**pyk2 Pyruvate kinase in Cupriavidus necator [Q0K5R1]**

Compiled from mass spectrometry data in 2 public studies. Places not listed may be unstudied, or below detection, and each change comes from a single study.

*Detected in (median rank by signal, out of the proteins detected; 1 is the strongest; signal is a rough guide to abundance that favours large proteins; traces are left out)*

- cultured cells | rank 720 of 3100 (2 studies, 360 to 1100)

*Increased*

- dilution rate 0.25 per h vs 0.05 per h, both fructose-limited, in Cupriavidus necator H16 cells from substrate-limited chemostats: 2.8× (n=4)

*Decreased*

- 5% CO2 vs 0.05% CO2, in Cupriavidus necator H16 strain 2071 autotrophic cultures: 13× (n=3)